# Melanoma-associated antigen F1 (MAGEF1), Homo sapiens

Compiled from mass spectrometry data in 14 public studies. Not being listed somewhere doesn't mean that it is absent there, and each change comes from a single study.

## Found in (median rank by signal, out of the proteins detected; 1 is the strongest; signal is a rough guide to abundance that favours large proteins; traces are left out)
HEK293 cells | no. 5000 of 8700 (1 study)
T-REx-293 cells | no. 5300 of 8900 (1 study)
SEM cells | no. 5100 of 8100 (1 study)
LNCaP cells | no. 5400 of 8800 (1 study)

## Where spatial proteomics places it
nucleus | NCI-H2009 cells

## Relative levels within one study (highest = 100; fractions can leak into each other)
HCC1937 cells 100, SK-BR-3 cells 77, LCC2 cells 76, MCF7 cells 73, down to BT-549 cells 44
HCC1937 cells 100, MDA-MB-453 cells 65, HCC1599 cells 56, HCC2157 cells 55, down to MDA-MB-231 cells 38

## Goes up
CB039 (24 h) vs DMSO — human HCT-116 colon cancer cells — 1.8x (n=4)
heat shock vs control — crude chromatin fraction of human HEK293 cells — 3.2x (n=3)
heat shock followed by recovery vs control — crude chromatin fraction of human HEK293 cells — 7.4x (n=3)
10 mM FAC with copper vs untreated — human Huh7 hepatoma cells — 1.6x (n=4)
10 mM FAC with copper vs 10 mM FAC alone — human Huh7 hepatoma cells — 1.5x (n=4)
8 uM Bortezomib (4 h) vs untreated, proliferative cells — human IMR90 lung fibroblasts — quantified only in Prolif. + Bortezomib (n=4)
8 uM Bortezomib (4 h) vs untreated, senescent cells — human IMR90 lung fibroblasts — 7.5x (n=4)
tamoxifen-resistant (TAMR) cells with 4-hydroxytamoxifen vs parental cells in normal medium — human MCF7 breast cancer cells — 1.9x (n=3)

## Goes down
covalent PIN1 inhibitor CL41 vs DMSO — cultured human cells — 1.4x (n=2)
covalent PIN1 inhibitor CL71 vs DMSO — cultured human cells — 1.3x (n=2)
compound T (48 h) vs DMSO — human LNCaP cells — quantified only in LNCaP DMSO (n=3)

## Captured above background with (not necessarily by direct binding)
TurboID-TRIM52 pull-down vs TurboID-EGFP pull-down, both with epoxomicin — streptavidin pull-downs of biotinylated proteins from human RKO cells expressing TurboID-TRIM52 vs streptavidin pull-downs of biotinylated proteins from human RKO cells expressing TurboID-EGFP — 4.6x (n=3)